**Homo sapiens hCG_2002731 Protein pelota homolog**

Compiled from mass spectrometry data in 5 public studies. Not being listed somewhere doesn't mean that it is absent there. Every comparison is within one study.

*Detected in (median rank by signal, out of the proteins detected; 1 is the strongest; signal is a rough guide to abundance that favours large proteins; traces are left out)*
* HMC3 cells	rank 2300 of 8200 (1 study)
* coronary artery smooth muscle cells	rank 2300 of 3800 (1 study)
* T2 cells	rank 3200 of 4700 (1 study)
* AML cells	rank 3900 of 5700 (1 study)

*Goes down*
* day 12 of HC3X differentiation vs day 0 undifferentiated — human induced pluripotent stem cells undergoing hepatogenic differentiation — 2-fold (n=4)
* day 20 of HC3X differentiation vs day 0 undifferentiated — human induced pluripotent stem cells undergoing hepatogenic differentiation — 1.5-fold (n=4)